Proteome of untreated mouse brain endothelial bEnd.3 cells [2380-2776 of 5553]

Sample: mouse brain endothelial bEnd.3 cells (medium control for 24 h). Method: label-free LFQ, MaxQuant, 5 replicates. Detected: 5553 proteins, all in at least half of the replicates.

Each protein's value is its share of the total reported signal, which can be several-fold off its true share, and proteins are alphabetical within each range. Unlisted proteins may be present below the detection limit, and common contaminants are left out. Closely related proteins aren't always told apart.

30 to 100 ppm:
gene,description
2900026A02Rik,RIKEN cDNA 2900026A02 gene
Aamp,Angio-associated migratory cell protein
Aarsd1,Alanyl-tRNA editing protein Aarsd1
Abcb7,"Iron-sulfur clusters transporter ABCB7, mitochondrial"
Acot13,Acyl-coenzyme A thioesterase 13
Acot2/Acot1,"Acyl-coenzyme A thioesterase 2, mitochondrial"
Acp2,Lysosomal acid phosphatase
Acta1/Actc1/Actg2/…,"Actin, alpha skeletal muscle"
Adam10,Disintegrin and metalloproteinase domain-containing protein 10
Add2,Beta-adducin
Add3,Gamma-adducin
Adi1,Acireductone dioxygenase
Ado,2-aminoethanethiol dioxygenase
Afg3l2,Mitochondrial inner membrane m-AAA protease component AFG3L2
Agk,"Acylglycerol kinase, mitochondrial"
Agpat3,1-acyl-sn-glycerol-3-phosphate acyltransferase gamma
Ahctf1,Protein ELYS
Ahcyl1,S-adenosylhomocysteine hydrolase-like protein 1
Akr7a2,Aflatoxin B1 aldehyde reductase member 2
Aldh16a1,Aldehyde dehydrogenase family 16 member A1
Alg2,"Alpha-1,3/1,6-mannosyltransferase ALG2"
Alg5,Dolichyl-phosphate beta-glucosyltransferase
Ankrd13a,Ankyrin repeat domain-containing protein 13A
Ankrd27,Ankyrin repeat domain-containing protein 27
Ap3m1,AP-3 complex subunit mu-1
Apoo,MICOS complex subunit Mic26
Arf6,ADP-ribosylation factor 6
Arhgap6,Rho GTPase-activating protein 6
Armc6,Armadillo repeat-containing protein 6
Arpin,Arpin
Arsa,Arylsulfatase A
Asap1,"Arf-GAP with SH3 domain, ANK repeat and PH domain-containing protein 1"
Ascc3,Activating signal cointegrator 1 complex subunit 3
Atg16l1,Autophagy-related protein 16-1
Atg7,Ubiquitin-like modifier-activating enzyme ATG7
Atl2,Atlastin-2
Atp5mk,"ATP synthase F(0) complex subunit k, mitochondrial"
Atp6v0a1,V-type proton ATPase 116 kDa subunit a 1
Bcas2,Pre-mRNA-splicing factor SPF27
Bckdhb,"2-oxoisovalerate dehydrogenase subunit beta, mitochondrial"
Bcl2l13,Bcl-2-like protein 13
Bin1,Myc box-dependent-interacting protein 1
Bms1,"BMS1 homolog, ribosome assembly protein (Yeast)"
Brat1,Integrator complex assembly factor BRAT1
Brcc3,Lys-63-specific deubiquitinase BRCC36
Carm1,Histone-arginine methyltransferase CARM1
Casp7,Caspase-7
Cbx1,Chromobox protein homolog 1
Ccdc25,Coiled-coil domain-containing protein 25
Ccdc6,Coiled-coil domain-containing protein 6
Ccdc86,Coiled-coil domain-containing protein 86
Ccdc88a,Girdin
Ccnd1,G1/S-specific cyclin-D1
Cd81,CD81 antigen
Cd9,CD9 antigen
Cdc23,Cell division cycle protein 23 homolog
Cdc34,Ubiquitin-conjugating enzyme E2 R1
Cdk11b,Cyclin-dependent kinase 11B
Cdkn1b,Cyclin-dependent kinase inhibitor 1B
Cdr2l,Cerebellar degeneration-related protein 2-like
Cep170,Centrosomal protein of 170 kDa
Cep55,Centrosomal protein of 55 kDa
Chchd2,Coiled-coil-helix-coiled-coil-helix domain-containing protein 2
Ciao2b,Cytosolic iron-sulfur assembly component 2B
Clasp2,CLIP-associating protein 2
Cnot3,CCR4-NOT transcription complex subunit 3
Cog1,Conserved oligomeric Golgi complex subunit 1
Cog3,Conserved oligomeric Golgi complex subunit 3
Cog4,Conserved oligomeric Golgi complex subunit 4
Cog7,Conserved oligomeric Golgi complex subunit 7
Commd3,COMM domain-containing protein 3
Commd5,COMM domain-containing protein 5
Copg2,Coatomer subunit gamma-2
Cox15,Heme A synthase COX15
Cox7a2l,"Cytochrome c oxidase subunit 7A2-like, mitochondrial"
Cpsf2,Cleavage and polyadenylation specificity factor subunit 2
Cpsf3,Cleavage and polyadenylation specificity factor subunit 3
Creb1/Crem,Cyclic AMP-responsive element-binding protein 1
Csk,Tyrosine-protein kinase CSK
Csnk1a1,Casein kinase I isoform alpha
Cwc15,Spliceosome-associated protein CWC15 homolog
Cwc22,Pre-mRNA-splicing factor CWC22 homolog
Dab2ip,Disabled homolog 2-interacting protein
Dap3,Small ribosomal subunit protein mS29
Dcaf8,DDB1- and CUL4-associated factor 8
Dctn5,Dynactin subunit 5
Dcun1d1,DCN1-like protein 1
Ddt,D-dopachrome decarboxylase
Ddx24,ATP-dependent RNA helicase DDX24
Ddx47,Probable ATP-dependent RNA helicase DDX47
Degs1,Sphingolipid delta(4)-desaturase DES1
Dennd10,DENN domain-containing protein 10
Dhrs7b,Dehydrogenase/reductase SDR family member 7B
Dhx36,ATP-dependent DNA/RNA helicase DHX36
Dicer1,Endoribonuclease Dicer
Dido1,Death-inducer obliterator 1
Dlg1,Disks large homolog 1
Dnaja3,"DnaJ homolog subfamily A member 3, mitochondrial"
Dnttip2,Deoxynucleotidyltransferase terminal-interacting protein 2
Dpm1,Dolichol-phosphate mannosyltransferase subunit 1
Dtymk,Thymidylate kinase
Dynll2,"Dynein light chain 2, cytoplasmic"
Dynlrb1,Dynein light chain roadblock-type 1
Ecscr,Endothelial cell-specific chemotaxis regulator
Ehbp1l1,EH domain-binding protein 1-like protein 1
Eif2b4,Translation initiation factor eIF2B subunit delta
Emc3,ER membrane protein complex subunit 3
Emc7,Endoplasmic reticulum membrane protein complex subunit 7
Eml3,Echinoderm microtubule-associated protein-like 3
Eng,Endoglin
Enpp4,Bis(5'-adenosyl)-triphosphatase enpp4
Eny2,Transcription and mRNA export factor ENY2
Epm2aip1,EPM2A-interacting protein 1
Epn2,Epsin-2
Erlec1,Endoplasmic reticulum lectin 1
Exoc3,Exocyst complex component 3
Exosc3,Exosome complex component RRP40
Exosc7,Exosome complex exonuclease RRP42
Exosc8,Exosome complex component RRP43
Fahd1,"Oxaloacetate tautomerase FAHD1, mitochondrial"
Fam171a1,"Family with sequence similarity 171, member A1"
Fam177a1,Protein FAM177A1
Far1,Fatty acyl-CoA reductase 1
Fdxr,"NADPH:adrenodoxin oxidoreductase, mitochondrial"
Fkbp15,FK506-binding protein 15
Fkrp,Ribitol 5-phosphate transferase FKRP
Gabpa,GA-binding protein alpha chain
Gale,UDP-glucose 4-epimerase
Galm,Galactose mutarotase
Galnt2,Polypeptide N-acetylgalactosaminyltransferase 2
Galnt7,N-acetylgalactosaminyltransferase 7
Gatad2b,Transcriptional repressor p66-beta
Gcsh,"Glycine cleavage system H protein, mitochondrial"
Ggps1,Geranylgeranyl pyrophosphate synthase
Ghitm,Growth hormone-inducible transmembrane protein
Gigyf2,GRB10-interacting GYF protein 2
Gimap1,GTPase IMAP family member 1
Glmn,Glomulin
Gmppb,Mannose-1-phosphate guanylyltransferase catalytic subunit beta
Golt1b,Vesicle transport protein GOT1B
Gopc,Golgi-associated PDZ and coiled-coil motif-containing protein
Gosr1,Golgi SNAP receptor complex member 1
Gpd1l,Glycerol-3-phosphate dehydrogenase 1-like protein
Gpkow,G-patch domain and KOW motifs-containing protein
Gtpbp1,GTP-binding protein 1
Hacd3,Very-long-chain (3R)-3-hydroxyacyl-CoA dehydratase 3
Hat1,Histone acetyltransferase type B catalytic subunit
Hexim1,Protein HEXIM1
Hmgcs1,"Hydroxymethylglutaryl-CoA synthase, cytoplasmic"
Hpf1,Histone PARylation factor 1
Hspa13,Heat shock 70 kDa protein 13
Hspg2,Basement membrane-specific heparan sulfate proteoglycan core protein
Hyal2,Hyaluronidase-2
Ifi35,Interferon-induced 35 kDa protein homolog
Ikbip,Inhibitor of nuclear factor kappa-B kinase-interacting protein
Ikbkb,Inhibitor of nuclear factor kappa-B kinase subunit beta
Ikbkg,NF-kappa-B essential modulator
Ints4,Integrator complex subunit 4
Ints6,Integrator complex subunit 6
Ints9,Integrator complex subunit 9
Iqsec1,IQ motif and SEC7 domain-containing protein 1
Isoc2a,Isochorismatase domain-containing protein 2A
Jup,Junction plakoglobin
Kdsr,3-ketodihydrosphingosine reductase
Kif15,Kinesin-like protein KIF15
Kif1c,Kinesin-like protein KIF1C
Kifbp,KIF-binding protein
Kntc1,Kinetochore-associated protein 1
Kras,GTPase KRas
Lamtor2,Ragulator complex protein LAMTOR2
Larp7,La-related protein 7
Lcmt2,tRNA wybutosine-synthesizing protein 4
Llgl1,Lethal(2) giant larvae protein homolog 1
Lpcat3,Lysophospholipid acyltransferase 5
Lrch3,DISP complex protein LRCH3
Lrrc40,Leucine-rich repeat-containing protein 40
Lsm12,Protein LSM12
Ltn1,E3 ubiquitin-protein ligase listerin
Luc7l,Putative RNA-binding protein Luc7-like 1
Lztfl1,Leucine zipper transcription factor-like protein 1
Map1lc3b,Microtubule-associated protein 1 light chain 3 beta
Map2k1,Dual specificity mitogen-activated protein kinase kinase 1
Map4k5,Mitogen-activated protein kinase kinase kinase kinase 5
Mapk12,Mitogen-activated protein kinase 12
Mark3,MAP/microtubule affinity-regulating kinase 3
Mast4,Microtubule-associated serine/threonine-protein kinase 4
Mbd3,Methyl-CpG-binding domain protein 3
Mcat,"Malonyl-CoA-acyl carrier protein transacylase, mitochondrial"
Mcmbp,Mini-chromosome maintenance complex-binding protein
Mcrip1,Mapk-regulated corepressor-interacting protein 1
Mdc1,Mediator of DNA damage checkpoint protein 1
Mecom,Histone-lysine N-methyltransferase MECOM
Mecp2,Methyl-CpG-binding protein 2
Mecr,"Enoyl-[acyl-carrier-protein] reductase, mitochondrial"
Mfsd10,Major facilitator superfamily domain-containing protein 10
Mgat1,"Alpha-1,3-mannosyl-glycoprotein 2-beta-N-acetylglucosaminyltransferase"
Mgat2,"Alpha-1,6-mannosyl-glycoprotein 2-beta-N-acetylglucosaminyltransferase"
Mgmt,Methylated-DNA--protein-cysteine methyltransferase
Mia2,Melanoma inhibitory activity protein 2
Micos13,MICOS complex subunit MIC13
Mitd1,MIT domain-containing protein 1
Mpdu1,Mannose-P-dolichol utilization defect 1 protein
Mpi,Mannose-6-phosphate isomerase
Mre11,Double-strand break repair protein MRE11
Mrpl10,Large ribosomal subunit protein uL10m
Mrpl13,Large ribosomal subunit protein uL13m
Mrpl15,Large ribosomal subunit protein uL15m
Mrpl19,Large ribosomal subunit protein bL19m
Mrpl3,Large ribosomal subunit protein uL3m
Mrpl38,Large ribosomal subunit protein mL38
Mrpl45,Large ribosomal subunit protein mL45
Mrpl47,Large ribosomal subunit protein uL29m
Mrpl49,Large ribosomal subunit protein mL49
Mrps35,Small ribosomal subunit protein mS35
Mrps5,Small ribosomal subunit protein uS5m
Mrps7,Small ribosomal subunit protein uS7m
Naa50,N-alpha-acetyltransferase 50
Naga,Alpha-N-acetylgalactosaminidase
Naglu,Alpha-N-acetylglucosaminidase
Nbas,Neuroblastoma amplified sequence
Ndc1,Nucleoporin NDC1
Ndufa6,NADH dehydrogenase [ubiquinone] 1 alpha subcomplex subunit 6
Ndufb3,NADH dehydrogenase [ubiquinone] 1 beta subcomplex subunit 3
Ndufb4,NADH dehydrogenase [ubiquinone] 1 beta subcomplex subunit 4
Ndufb9,NADH dehydrogenase [ubiquinone] 1 beta subcomplex subunit 9
Ndufc2,NADH dehydrogenase [ubiquinone] 1 subunit C2
Ndufs8,"NADH dehydrogenase [ubiquinone] iron-sulfur protein 8, mitochondrial"
Ndufv2,"NADH dehydrogenase [ubiquinone] flavoprotein 2, mitochondrial"
Nedd8,Ubiquitin-like protein NEDD8
Nefl,Neurofilament light polypeptide
Nelfb,Negative elongation factor B
Nenf,Neudesin
Nip7,60S ribosome subunit biogenesis protein NIP7 homolog
Nipsnap3b,Protein NipSnap homolog 3B
Nmi,N-myc-interactor
Nol10,Nucleolar protein 10
Nop16,Nucleolar protein 16
Nosip,Nitric oxide synthase-interacting protein
Notch1,Neurogenic locus notch homolog protein 1
Notch4,Neurogenic locus notch homolog protein 4
Nt5c3b,7-methylguanosine phosphate-specific 5'-nucleotidase
Nudcd1,NudC domain-containing protein 1
Nudt2,Bis(5'-nucleosyl)-tetraphosphatase [asymmetrical]
Nup43,Nucleoporin Nup43
Osbpl9,Oxysterol-binding protein-related protein 9
Otud4,OTU domain-containing protein 4
Otud6b,Deubiquitinase OTUD6B
Oxa1l,Mitochondrial inner membrane protein OXA1L
Paf1,RNA polymerase II-associated factor 1 homolog
Pam16,Mitochondrial import inner membrane translocase subunit TIM16
Papola,Poly(A) polymerase alpha
Parn,Poly(A)-specific ribonuclease PARN
Parp9,Protein mono-ADP-ribosyltransferase PARP9
Pbdc1,Protein PBDC1
Pbrm1,Protein polybromo-1
Pcdh1,Protocadherin 1
Pde4d,"3',5'-cyclic-AMP phosphodiesterase 4D"
Pdia5,Protein disulfide-isomerase A5
Pdk3,"[Pyruvate dehydrogenase (acetyl-transferring)] kinase isozyme 3, mitochondrial"
Phpt1,14 kDa phosphohistidine phosphatase
Pik3c3,Phosphatidylinositol 3-kinase catalytic subunit type 3
Pin1,Peptidyl-prolyl cis-trans isomerase NIMA-interacting 1
Pir,Pirin
Plcd1,"1-phosphatidylinositol 4,5-bisphosphate phosphodiesterase delta-1"
Plod1,"Procollagen-lysine,2-oxoglutarate 5-dioxygenase 1"
Polr1a,DNA-directed RNA polymerase I subunit RPA1
Polr2c,DNA-directed RNA polymerase II subunit RPB3
Pon2,Serum paraoxonase/arylesterase 2
Pon3,Serum paraoxonase/lactonase 3
Ppan,Suppressor of SWI4 1 homolog
Ppp1r11,E3 ubiquitin-protein ligase PPP1R11
Ppp1r14b,Protein phosphatase 1 regulatory subunit 14B
Ppp2r5e,Serine/threonine-protein phosphatase 2A 56 kDa regulatory subunit epsilon isoform
Ppp4r3a,Serine/threonine-protein phosphatase 4 regulatory subunit 3A
Ppp6r1,Serine/threonine-protein phosphatase 6 regulatory subunit 1
Prim2,DNA primase large subunit
Prkaca,cAMP-dependent protein kinase catalytic subunit alpha
Prps1,Ribose-phosphate pyrophosphokinase 1
Prrc1,Protein PRRC1
Prrc2a,Protein PRRC2A
Ptma,Prothymosin alpha
Qrich1,Transcriptional regulator QRICH1
Rab12,Ras-related protein Rab-12
Rab32,Ras-related protein Rab-32
Rab4a,Ras-related protein Rab-4A
Rad21,Double-strand-break repair protein rad21 homolog
Ralgapb,Ral GTPase-activating protein subunit beta
Ranbp10,Ran-binding protein 10
Rbbp9,Serine hydrolase RBBP9
Rbm7,RNA-binding protein 7
Rbms1,"RNA-binding motif, single-stranded-interacting protein 1"
Rbp1,Retinol-binding protein 1
Rcc1,Regulator of chromosome condensation
Rdh11,Retinol dehydrogenase 11
Rer1,Protein RER1
Rnf20,E3 ubiquitin-protein ligase BRE1A
Rnmt,mRNA cap guanine-N(7) methyltransferase
Rpe,Ribulose-phosphate 3-epimerase
Rpl7l1,Large ribosomal subunit protein uL30-like 1
Rpp30,Ribonuclease P protein subunit p30
Rptor,Regulatory-associated protein of mTOR
Samd4b,Protein Smaug homolog 2
Sar1b,Small COPII coat GTPase SAR1B
Sbf1,Myotubularin-related protein 5
Scly,Selenocysteine lyase
Scrn2,Secernin-2
Sdcbp,Syntenin-1
Sdf4,45 kDa calcium-binding protein
Sdhaf2,"Succinate dehydrogenase assembly factor 2, mitochondrial"
Seh1l,Nucleoporin SEH1
Septin4,Septin-4
Serpinb6b,NK13
Sf3b6,Splicing factor 3B subunit 6
Shq1/Suclg2,Protein SHQ1 homolog
Sin3a,Paired amphipathic helix protein Sin3a
Slc12a2,Solute carrier family 12 member 2
Slc35a4,
Slirp,"SRA stem-loop-interacting RNA-binding protein, mitochondrial"
Sltm,SAFB-like transcription modulator
Smap,Small acidic protein
Smg1,Serine/threonine-protein kinase SMG1
Smndc1,Survival of motor neuron-related-splicing factor 30
Smpd2,Sphingomyelin phosphodiesterase 2
Smurf1,E3 ubiquitin-protein ligase SMURF1
Snrpd1,Small nuclear ribonucleoprotein Sm D1
Snx12,Sorting nexin-12
Specc1,Cytospin-B
Sptlc1,Serine palmitoyltransferase 1
Srp19,Signal recognition particle 19 kDa protein
Srp9,Signal recognition particle 9 kDa protein
Srpk1,SRSF protein kinase 1
Srrm1,Serine/arginine repetitive matrix protein 1
Srsf4,Serine/arginine-rich splicing factor 4
Srsf5,Serine/arginine-rich splicing factor 5
Stat3,Signal transducer and activator of transcription 3
Stn1,CST complex subunit STN1
Strn4,Striatin-4
Stx4,Syntaxin-4
Stx8,Syntaxin-8
Stxbp2,Syntaxin-binding protein 2
Stxbp3,Syntaxin-binding protein 3
Svil,Supervillin
Synj2bp,Synaptojanin-2-binding protein
Tacc2,"Transforming, acidic coiled-coil containing protein 2"
Tbc1d13,TBC1 domain family member 13
Tbcc,Tubulin-specific chaperone C
Tecpr1,Tectonin beta-propeller repeat-containing protein 1
Tgoln1,Trans-Golgi network integral membrane protein 1
Thada,tRNA (32-2'-O)-methyltransferase regulator THADA
Thoc3,THO complex subunit 3
Thoc5,THO complex subunit 5 homolog
Timm8b,Mitochondrial import inner membrane translocase subunit Tim8 B
Tkfc,Triokinase/FMN cyclase
Tmem11,"Transmembrane protein 11, mitochondrial"
Tmem245,Transmembrane protein 245
Tmem256,Transmembrane protein 256
Tmx2,Thioredoxin-related transmembrane protein 2
Tomm5,Mitochondrial import receptor subunit TOM5 homolog
Tomm7,Mitochondrial import receptor subunit TOM7 homolog
Tor1aip2,Torsin-1A-interacting protein 2
Tradd,Tumor necrosis factor receptor type 1-associated DEATH domain protein
Trappc8,Trafficking protein particle complex 8
Trmt2a,tRNA (uracil-5-)-methyltransferase homolog A
Trrap,Transformation/transcription domain-associated protein
Tsc22d2,TSC22 domain family protein 2
Ttc7b,Tetratricopeptide repeat protein 7B
Txndc9,Thioredoxin domain-containing protein 9
Ube4a,Ubiquitin conjugation factor E4 A
Ubl5,Ubiquitin-like protein 5
Ufc1,Ubiquitin-fold modifier-conjugating enzyme 1
Unc13b/Unc13a,Protein unc-13 homolog B
Usp25,Ubiquitin carboxyl-terminal hydrolase 25
Vkorc1l1,Vitamin K epoxide reductase complex subunit 1-like protein 1
Vps26b,Vacuolar protein sorting-associated protein 26B
Vps26c,Vacuolar protein sorting-associated protein 26C
Vps28,Vacuolar protein sorting-associated protein 28 homolog
Vps39,Vam6/Vps39-like protein
Vps52,Vacuolar protein sorting-associated protein 52 homolog
Vps53,Vacuolar protein sorting-associated protein 53 homolog
Vwa8,von Willebrand factor A domain-containing protein 8
Washc4,WASH complex subunit 4
Wasl,Actin nucleation-promoting factor WASL
Wdfy1,WD repeat and FYVE domain-containing protein 1
Wdr77,Methylosome protein WDR77
Wdr89,WD repeat-containing protein 89
Wipi2,WD repeat domain phosphoinositide-interacting protein 2
Xpot,Exportin-T
Xrcc6,X-ray repair cross-complementing protein 6
Xrn1,5'-3' exoribonuclease 1
Zc3h11a,Zinc finger CCCH domain-containing protein 11A
Zc3h14,Zinc finger CCCH domain-containing protein 14
Zc3h4,Zinc finger CCCH domain-containing protein 4
Zc3hav1,Zinc finger CCCH-type antiviral protein 1
Zcchc8,Zinc finger CCHC domain-containing protein 8
Znf512,Zinc finger protein 512
Znfx1,NFX1-type zinc finger-containing protein 1
Zpr1,Zinc finger protein ZPR1